Decarboxylase (CD630_19930), Clostridioides difficile

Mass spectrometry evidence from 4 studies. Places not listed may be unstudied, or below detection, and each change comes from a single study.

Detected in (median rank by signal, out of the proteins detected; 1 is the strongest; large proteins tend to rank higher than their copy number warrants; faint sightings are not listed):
• cultured cells; #260 of 1600 (3 studies, 130 to 500)
• cultured cells (Clostridioides difficile with Agathobacter rectalis); #870 of 1700 (1 study)

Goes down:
• Clostridioides difficile 630 grown anaerobically in mGAM medium; co-culture with Agathobacter rectalis vs mono-culture: 2.3× (n=4)
• spores of Clostridioides difficile 630 vs vegetative cells of Clostridioides difficile 630 grown in culture; spores vs vegetative cells: 1.9× (n=3)